**Aspartate beta-hydroxylase domain-containing protein 1 (ASPHD1), Homo sapiens [Q5U4P2]**

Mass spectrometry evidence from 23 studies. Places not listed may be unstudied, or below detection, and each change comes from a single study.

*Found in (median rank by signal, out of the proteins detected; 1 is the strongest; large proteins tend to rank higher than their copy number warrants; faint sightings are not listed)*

- cerebral cortex	#3000 of 6100 (2 studies, 3000 to 3100)
- OV231 cells	#3400 of 7200 (1 study)
- MCF7 cells	#4500 of 8900 (1 study)
- MIA PaCa-2 cells	#4800 of 8600 (1 study)
- AsPC-1 cells	#4500 of 6700 (1 study)
- PEO1 cells	#4400 of 6300 (1 study)
- PANC-1 cells	#5200 of 8500 (2 studies, 4500 to 5900)
- white matter	#4700 of 6900 (1 study)
- Merkel cell carcinoma xenograft tumor (Homo sapiens with Mus musculus)	#7400 of 11000 (1 study)

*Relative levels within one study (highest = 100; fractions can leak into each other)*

- BT-549 cells 100, HCC1937 cells 50, HCC70 cells 40, HCC1569 cells 35, down to MCF7 cells 19

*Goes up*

- migrasomes purified from human 786-O renal carcinoma cells | ITM2B knockdown vs control | 1.7x (n=3)
- human iPSC-derived cells carrying doxycycline-inducible NGN2, cultured feeder-free | day 7 of neuronal induction vs undifferentiated iPSCs | quantified only in Day 7 neurons (n=3)
- human KOLF2.1J iPSCs differentiated into neurons in culture | day 7 of neuronal differentiation vs undifferentiated iPSCs | 4x (n=5)
- human KOLF2.1J iPSCs differentiated into neurons in culture | day 10 of neuronal differentiation vs undifferentiated iPSCs | 3.3x (n=5)
- human KOLF2.1J iPSCs differentiated into neurons in culture | day 14 of neuronal differentiation vs undifferentiated iPSCs | 3.4x (n=5)
- human KOLF2.1J iPSCs differentiated into neurons in culture | day 21 of neuronal differentiation vs undifferentiated iPSCs | 3.6x (n=5)
- human KOLF2.1J iPSCs differentiated into neurons in culture | day 28 of neuronal differentiation vs undifferentiated iPSCs | 3.3x (n=5)
- human MDA-MB-231 breast cancer cells | WEHI-092 (10 µM, 24 h) vs DMSO | 1.7x (n=5)
- human MDA-MB-231 breast cancer cells | WEHI-092 (24 h) vs DMSO | 1.7x (n=5)
- human MiaPaCa-2 pancreatic cancer cells | FT709 (10 µM, 24 h) vs DMSO | 1.7x (n=6)
- human PSN1 pancreatic cancer cells | JNJ-64619178 plus indisulam (96 h) vs DMSO | 1.9x (n=8)
- human SH-SY5Y neuroblastoma cells | differentiation for 10 days vs undifferentiated, wild type | 2.4x (n=3)

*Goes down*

- cultured human cells (FamC set) | Torin vs DMSO | 2.1x (n=4)
- human HMC3 microglial cells | narciclasine (24 h) vs DMSO | 2.7x (n=3)
- human HMC3 microglial cells | Torin2 (24 h) vs DMSO | 2x (n=3)
- human IMR90 lung fibroblasts | replicative senescence vs proliferative | 1.6x (n=4)
- human iPSC-derived (KOLF2.1J) neurons differentiated for 21 days | H1N1 (MOI 5, 48 h) vs mock infection | 1.6x (n=3)
- human iPSC-derived (KOLF2.1J) neurons differentiated for 21 days | HSV-1 (MOI 1, 5 days) vs mock infection | 1.6x (n=3)
- human LNCaP cells | compound T (48 h) vs DMSO | 2x (n=3)
- human NB1 neuroblastoma cells | ALKAL2 with lorlatinib vs ALKAL2 alone, 24 h | 1.7x (n=2)
- human SUM159 breast cancer cells | MZ1-resistant vs parental | quantified only in parental (n=4)